Title: Short-chain fatty acids in stool of obese pre-hypertensive women before a diet intervention

Stool was collected from obese women with pre-hypertension at the start of a trial comparing the standard DASH diet (Dietary Approaches to Stop Hypertension) with a vegetarian version. Short-chain fatty acids were measured by gas chromatography–mass spectrometry. These acids are made mainly when colonic bacteria ferment dietary fibre and protein, and they serve as fuel for the gut lining and as signals to the host.

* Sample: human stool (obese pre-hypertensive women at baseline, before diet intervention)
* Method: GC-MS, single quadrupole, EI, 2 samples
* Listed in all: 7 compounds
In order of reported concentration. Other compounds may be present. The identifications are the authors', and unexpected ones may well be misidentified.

* Acetic acid
* Propionic acid
* Butyric acid
* Valeric acid
* Isovaleric acid
* Hexanoic acid
* Heptanoic acid

Acetic acid leads, followed by propionic and butyric acid, the usual order for human faeces. Isovaleric acid is a branched-chain fatty acid that comes mostly from bacterial fermentation of leucine, so it reflects protein rather than fibre breakdown.